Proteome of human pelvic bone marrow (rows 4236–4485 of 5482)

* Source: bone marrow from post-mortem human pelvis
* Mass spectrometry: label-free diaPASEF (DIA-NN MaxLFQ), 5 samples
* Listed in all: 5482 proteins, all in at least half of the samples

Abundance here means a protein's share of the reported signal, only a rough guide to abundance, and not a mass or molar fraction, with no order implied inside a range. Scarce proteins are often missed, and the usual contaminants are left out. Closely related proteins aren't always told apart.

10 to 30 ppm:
gene_name,accession,name
AAMP,Q13685,Angio-associated migratory cell protein
AASS,Q9UDR5,"Alpha-aminoadipic semialdehyde synthase, mitochondrial"
ABT1,Q9ULW3,Activator of basal transcription 1
ACTR10,Q9NZ32,Actin-related protein 10
AGO3,Q9H9G7,Protein argonaute-3
AKR7A3,O95154,Aldo-keto reductase family 7 member A3
ALDH1A2,O94788,Retinal dehydrogenase 2
ANKRD22,Q5VYY1,Ankyrin repeat domain-containing protein 22
ANKRD52,Q8NB46,Serine/threonine-protein phosphatase 6 regulatory ankyrin repeat subunit C
ANLN,Q9NQW6,Anillin
AP1G2,O75843,AP-1 complex subunit gamma-like 2
AP1S1,P61966,AP-1 complex subunit sigma-1A
ARHGEF12,Q9NZN5,Rho guanine nucleotide exchange factor 12
ARID1B,Q8NFD5,AT-rich interactive domain-containing protein 1B
ARL6,Q9H0F7,ADP-ribosylation factor-like protein 6
ARMH3,Q5T2E6,Armadillo-like helical domain-containing protein 3
ARRDC1,Q8N5I2,Arrestin domain-containing protein 1
ATE1,O95260,Arginyl-tRNA--protein transferase 1
ATG2B,Q96BY7,Autophagy-related protein 2 homolog B
BABAM2,Q9NXR7,BRISC and BRCA1-A complex member 2
BAG2,O95816,BAG family molecular chaperone regulator 2
BAZ2A,Q9UIF9,Bromodomain adjacent to zinc finger domain protein 2A
BCCIP,Q9P287,BRCA2 and CDKN1A-interacting protein
BLOC1S2,Q6QNY1,Biogenesis of lysosome-related organelles complex 1 subunit 2
BPTF,Q12830,Nucleosome-remodeling factor subunit BPTF
BRD3,Q15059,Bromodomain-containing protein 3
BTAF1,O14981,TATA-binding protein-associated factor 172
C11orf54,Q9H0W9,Ester hydrolase C11orf54
CAPN7,Q9Y6W3,Calpain-7
CBX5,P45973,Chromobox protein homolog 5
CCDC51,Q96ER9,Mitochondrial potassium channel
CCDC93,Q567U6,Coiled-coil domain-containing protein 93
CCND3,P30281,G1/S-specific cyclin-D3
CCNDBP1,O95273,Cyclin-D1-binding protein 1
CDK5RAP1,Q96SZ6,Mitochondrial tRNA methylthiotransferase CDK5RAP1
CDS2,O95674,Phosphatidate cytidylyltransferase 2
CENPU,Q71F23,Centromere protein U
CEPT1,Q9Y6K0,Choline/ethanolaminephosphotransferase 1
CHD1,O14646,Chromodomain-helicase-DNA-binding protein 1
CHMP4A,Q9BY43,Charged multivesicular body protein 4a
CKS2,P33552,Cyclin-dependent kinases regulatory subunit 2
CLK2,P49760,Dual specificity protein kinase CLK2
CLPTM1,O96005,Putative lipid scramblase CLPTM1
CNPY4,Q8N129,Protein canopy homolog 4
CRABP1,P29762,Cellular retinoic acid-binding protein 1
CRNKL1,Q9BZJ0,Crooked neck-like protein 1
CTDSPL2,Q05D32,CTD small phosphatase-like protein 2
CYBRD1,Q53TN4,Plasma membrane ascorbate-dependent reductase CYBRD1
DCTN4,Q9UJW0,Dynactin subunit 4
DENND4B,O75064,DENN domain-containing protein 4B
DERL1,Q9BUN8,Derlin-1
DHRS13,Q6UX07,Dehydrogenase/reductase SDR family member 13
DHRS7B,Q6IAN0,Dehydrogenase/reductase SDR family member 7B
DHX38,Q92620,Pre-mRNA-splicing factor ATP-dependent RNA helicase PRP16
DICER1,Q9UPY3,Endoribonuclease Dicer
DIS3L2,Q8IYB7,DIS3-like exonuclease 2
DOK2,O60496,Docking protein 2
DRG2,P55039,Developmentally-regulated GTP-binding protein 2
DUS1L,Q6P1R4,tRNA-dihydrouridine(16/17) synthase [NAD(P)(+)]-like
DYM,Q7RTS9,Dymeclin
E2F4,Q16254,Transcription factor E2F4
EHD3,Q9NZN3,EH domain-containing protein 3
EIF2B1,Q14232,Translation initiation factor eIF2B subunit alpha
ELMO2,Q96JJ3,Engulfment and cell motility protein 2
EMC4,Q5J8M3,ER membrane protein complex subunit 4
ENOSF1,Q7L5Y1,Mitochondrial enolase superfamily member 1
FAM118B,Q9BPY3,Protein FAM118B
FAM120B,Q96EK7,Constitutive coactivator of peroxisome proliferator-activated receptor gamma
FAM50A,Q14320,Protein FAM50A
FANCD2,Q9BXW9,Fanconi anemia group D2 protein
FARS2,O95363,"Phenylalanine--tRNA ligase, mitochondrial"
FBXO22,Q8NEZ5,F-box only protein 22
FER,P16591,Tyrosine-protein kinase Fer
FGFR1OP2,Q9NVK5,FGFR1 oncogene partner 2
FLCN,Q8NFG4,Folliculin
FMC1,Q96HJ9,Protein FMC1 homolog
FOXRED1,Q96CU9,FAD-dependent oxidoreductase domain-containing protein 1
FUT4,P22083,"Alpha-(1,3)-fucosyltransferase 4"
GAA,P10253,Lysosomal alpha-glucosidase
GATB,O75879,"Glutamyl-tRNA(Gln) amidotransferase subunit B, mitochondrial"
GET1,O00258,Guided entry of tail-anchored proteins factor 1
GET4,Q7L5D6,Golgi to ER traffic protein 4 homolog
GIMAP7,Q8NHV1,GTPase IMAP family member 7
GIMAP8,Q8ND71,GTPase IMAP family member 8
GLMP,Q8WWB7,Glycosylated lysosomal membrane protein
GLTP,Q9NZD2,Glycolipid transfer protein
GOLM2,Q6P4E1,Protein GOLM2
GPHN,Q9NQX3,Gephyrin
GRAP2,O75791,GRB2-related adapter protein 2
GZMM,P51124,Granzyme M
HAUS3,Q68CZ6,HAUS augmin-like complex subunit 3
HDAC6,Q9UBN7,Protein deacetylase HDAC6
HDAC7,Q8WUI4,Histone deacetylase 7
HLA-G,P17693,"HLA class I histocompatibility antigen, alpha chain G"
HSPA13,P48723,Heat shock 70 kDa protein 13
HSPA4L,O95757,Heat shock 70 kDa protein 4L
IGHA2,P01877,Immunoglobulin heavy constant alpha 2
INPPL1,O15357,"Phosphatidylinositol 3,4,5-trisphosphate 5-phosphatase 2"
INTS14,Q96SY0,Integrator complex subunit 14
INTS6,Q9UL03,Integrator complex subunit 6
IPO8,O15397,Importin-8
ITGB4,P16144,Integrin beta-4
ITPRIP,Q8IWB1,"Inositol 1,4,5-trisphosphate receptor-interacting protein"
KAT8,Q9H7Z6,Histone acetyltransferase KAT8
KCTD16,Q68DU8,BTB/POZ domain-containing protein KCTD16
KIAA2013,Q8IYS2,Uncharacterized protein KIAA2013
KIF23,Q02241,Kinesin-like protein KIF23
KLC1,Q07866,Kinesin light chain 1
LAIR1,Q6GTX8,Leukocyte-associated immunoglobulin-like receptor 1
LIMS1,P48059,LIM and senescent cell antigen-like-containing domain protein 1
LPCAT3,Q6P1A2,Lysophospholipid acyltransferase 5
LRRC41,Q15345,Leucine-rich repeat-containing protein 41
LRRC75A,Q8NAA5,Leucine-rich repeat-containing protein 75A
LRWD1,Q9UFC0,Leucine-rich repeat and WD repeat-containing protein 1
LSP1,P33241,Lymphocyte-specific protein 1
LSS,P48449,Lanosterol synthase
MAN2A2,P49641,Alpha-mannosidase 2x
MAP3K2,Q9Y2U5,Mitogen-activated protein kinase kinase kinase 2
MBOAT2,Q6ZWT7,Membrane-bound glycerophospholipid O-acyltransferase 2
MED18,Q9BUE0,Mediator of RNA polymerase II transcription subunit 18
MFAP1,P55081,Microfibrillar-associated protein 1
MIA3,Q5JRA6,Transport and Golgi organization protein 1 homolog
MIS12,Q9H081,Protein MIS12 homolog
MKRN1,Q9UHC7,E3 ubiquitin-protein ligase makorin-1
MPC2,O95563,Mitochondrial pyruvate carrier 2
MPEG1,Q2M385,Macrophage-expressed gene 1 protein
MRPL22,Q9NWU5,Large ribosomal subunit protein uL22m
MRPL23,Q16540,Large ribosomal subunit protein uL23m
MT-ND5,P03915,NADH-ubiquinone oxidoreductase chain 5
MTDH,Q86UE4,Protein LYRIC
MTR,Q99707,Methionine synthase
MYF6,P23409,Myogenic factor 6
MYO1B,O43795,Unconventional myosin-Ib
MYOM1,P52179,Myomesin-1
MYOM2,P54296,Myomesin-2
NACA,E9PAV3,"Nascent polypeptide-associated complex subunit alpha, muscle-specific form"
NCOA5,Q9HCD5,Nuclear receptor coactivator 5
NDC80,O14777,Kinetochore protein NDC80 homolog
NDRG1,Q92597,Protein NDRG1
NDUFAF4,Q9P032,NADH dehydrogenase [ubiquinone] 1 alpha subcomplex assembly factor 4
NHP2,Q9NX24,H/ACA ribonucleoprotein complex subunit 2
NOL10,Q9BSC4,Nucleolar protein 10
NOSIP,Q9Y314,Nitric oxide synthase-interacting protein
NPC1,O15118,NPC intracellular cholesterol transporter 1
NPM3,O75607,Nucleoplasmin-3
NSUN6,Q8TEA1,tRNA (cytosine(72)-C(5))-methyltransferase NSUN6
NUDT1,P36639,Oxidized purine nucleoside triphosphate hydrolase
OPLAH,O14841,5-oxoprolinase
ORC4,O43929,Origin recognition complex subunit 4
OSGEP,Q9NPF4,tRNA N6-adenosine threonylcarbamoyltransferase
PAK1,Q13153,Serine/threonine-protein kinase PAK 1
PAK1IP1,Q9NWT1,p21-activated protein kinase-interacting protein 1
PAPSS2,O95340,Bifunctional 3'-phosphoadenosine 5'-phosphosulfate synthase 2
PDGFRB,P09619,Platelet-derived growth factor receptor beta
PDK2,Q15119,"[Pyruvate dehydrogenase (acetyl-transferring)] kinase isozyme 2, mitochondrial"
PFDN4,Q9NQP4,Prefoldin subunit 4
PGS1,Q32NB8,"CDP-diacylglycerol--glycerol-3-phosphate 3-phosphatidyltransferase, mitochondrial"
PIK3CG,P48736,"Phosphatidylinositol 4,5-bisphosphate 3-kinase catalytic subunit gamma isoform"
PKMYT1,Q99640,Membrane-associated tyrosine- and threonine-specific cdc2-inhibitory kinase
POGZ,Q7Z3K3,Pogo transposable element with ZNF domain
POLR1B,Q9H9Y6,DNA-directed RNA polymerase I subunit RPA2
POLR3B,Q9NW08,DNA-directed RNA polymerase III subunit RPC2
POU2F2/POU2F1/POU2F3,P09086,"POU domain, class 2, transcription factor 2"
PPCDC,Q96CD2,Phosphopantothenoylcysteine decarboxylase
PPFIBP2,Q8ND30,Liprin-beta-2
PPP4C,P60510,Serine/threonine-protein phosphatase 4 catalytic subunit
PPP4R3A,Q6IN85,Serine/threonine-protein phosphatase 4 regulatory subunit 3A
PPT1,P50897,Palmitoyl-protein thioesterase 1
PRG4,Q92954,Proteoglycan 4
PRKACB,P22694,cAMP-dependent protein kinase catalytic subunit beta
PRTFDC1,Q9NRG1,Phosphoribosyltransferase domain-containing protein 1
PSME4,Q14997,Proteasome activator complex subunit 4
PURB,Q96QR8,Transcriptional regulator protein Pur-beta
PYM1,Q9BRP8,Partner of Y14 and mago
RAB1B,Q9H0U4,Ras-related protein Rab-1B
RAB24,Q969Q5,Ras-related protein Rab-24
RAB37,Q96AX2,Ras-related protein Rab-37
RAB41,Q5JT25,Ras-related protein Rab-41
RASGRP4,Q8TDF6,RAS guanyl-releasing protein 4
RBM42,Q9BTD8,RNA-binding protein 42
RFESD,Q8TAC1,Rieske domain-containing protein
RIOK3,O14730,Serine/threonine-protein kinase RIO3
RIPOR2,Q9Y4F9,Rho family-interacting cell polarization regulator 2
RPAP1,Q9BWH6,RNA polymerase II-associated protein 1
RPRD1A,Q96P16,Regulation of nuclear pre-mRNA domain-containing protein 1A
RPS6KA2/RPS6KA1,Q15349,Ribosomal protein S6 kinase alpha-2
RRP7A,Q9Y3A4,Ribosomal RNA-processing protein 7 homolog A
RRP8,O43159,Ribosomal RNA-processing protein 8
RSBN1,Q5VWQ0,Lysine-specific demethylase 9
RXRA/RXRB,P19793,Retinoic acid receptor RXR-alpha
SAMD9,Q5K651,Sterile alpha motif domain-containing protein 9
SCAMP3,O14828,Secretory carrier-associated membrane protein 3
SCPEP1,Q9HB40,Retinoid-inducible serine carboxypeptidase
SCYL2,Q6P3W7,SCY1-like protein 2
SDHC,Q99643,"Succinate dehydrogenase cytochrome b560 subunit, mitochondrial"
SEC14L4,Q9UDX3,SEC14-like protein 4
SEMA7A,O75326,Semaphorin-7A
SENP2,Q9HC62,Sentrin-specific protease 2
SEPTIN11,Q9NVA2,Septin-11
SERPINA5,P05154,Plasma serine protease inhibitor
SF1,Q15637,Splicing factor 1
SIGLEC7,Q9Y286,Sialic acid-binding Ig-like lectin 7
SIPA1L1,O43166,Signal-induced proliferation-associated 1-like protein 1
SIX6,O95475,Homeobox protein SIX6
SLA,Q13239,Src-like-adapter
SLBP,Q14493,Histone RNA hairpin-binding protein
SLC16A3,O15427,Monocarboxylate transporter 4
SLC8A1,P32418,Sodium/calcium exchanger 1
SLC9A6,Q92581,Sodium/hydrogen exchanger 6
SMG9,Q9H0W8,Nonsense-mediated mRNA decay factor SMG9
SNF8,Q96H20,Vacuolar-sorting protein SNF8
SNRPC,P09234,U1 small nuclear ribonucleoprotein C
SNX32,Q86XE0,Sorting nexin-32
SNX9,Q9Y5X1,Sorting nexin-9
SSNA1,O43805,Microtubule nucleation factor SSNA1
ST13,P50502,Hsc70-interacting protein
STX18,Q9P2W9,Syntaxin-18
SURF6,O75683,Surfeit locus protein 6
SVIL,O95425,Supervillin
TACC3,Q9Y6A5,Transforming acidic coiled-coil-containing protein 3
TBC1D2,Q9BYX2,TBC1 domain family member 2A
TCF25,Q9BQ70,Ribosome quality control complex subunit TCF25
TES,Q9UGI8,Testin
TEX264,Q9Y6I9,Testis-expressed protein 264
THEMIS,Q8N1K5,Protein THEMIS
TIMM29,Q9BSF4,Mitochondrial import inner membrane translocase subunit Tim29
TK1,P04183,"Thymidine kinase, cytosolic"
TNIP2,Q8NFZ5,TNFAIP3-interacting protein 2
TNPO2,O14787,Transportin-2
TOMM22,Q9NS69,Mitochondrial import receptor subunit TOM22 homolog
TOP3A,Q13472,DNA topoisomerase 3-alpha
TRABD,Q9H4I3,TraB domain-containing protein
TRAF6,Q9Y4K3,TNF receptor-associated factor 6
TRANK1,O15050,TPR and ankyrin repeat-containing protein 1
TRIP12,Q14669,E3 ubiquitin-protein ligase TRIP12
TRUB1,Q8WWH5,Pseudouridylate synthase TRUB1
TSEN34,Q9BSV6,tRNA-splicing endonuclease subunit Sen34
TSFM,P43897,"Elongation factor Ts, mitochondrial"
UBE2K,P61086,Ubiquitin-conjugating enzyme E2 K
UBXN6,Q9BZV1,UBX domain-containing protein 6
URGCP,Q8TCY9,Up-regulator of cell proliferation
VPS28,Q9UK41,Vacuolar protein sorting-associated protein 28 homolog
VPS35L,Q7Z3J2,VPS35 endosomal protein-sorting factor-like
WDR33,Q9C0J8,pre-mRNA 3' end processing protein WDR33
WDR74,Q6RFH5,WD repeat-containing protein 74
XRCC1,P18887,DNA repair protein XRCC1
YWHAQ,P27348,14-3-3 protein theta
ZC3H14,Q6PJT7,Zinc finger CCCH domain-containing protein 14
ZNF787,Q6DD87,Zinc finger protein 787
ZNRD2,O60232,Protein ZNRD2